Q8SCU0, PHIKZ222, Pseudomonas phage phiKZ

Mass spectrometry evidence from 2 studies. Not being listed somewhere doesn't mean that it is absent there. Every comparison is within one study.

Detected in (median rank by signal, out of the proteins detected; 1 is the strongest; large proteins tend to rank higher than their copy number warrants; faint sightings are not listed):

• cultured cells (Pseudomonas aeruginosa with Pseudomonas phage phiKZ) — #1800 of 2700 (1 study)

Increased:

• phiKZ infection (5 min) vs uninfected, without Juk — Pseudomonas aeruginosa cells grown in culture — 4.7x (n=3)

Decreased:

• Juk-expressing vs Juk-lacking cells, both infected with phiKZ for 5 min — Pseudomonas aeruginosa cells grown in culture — 3.3x (n=3)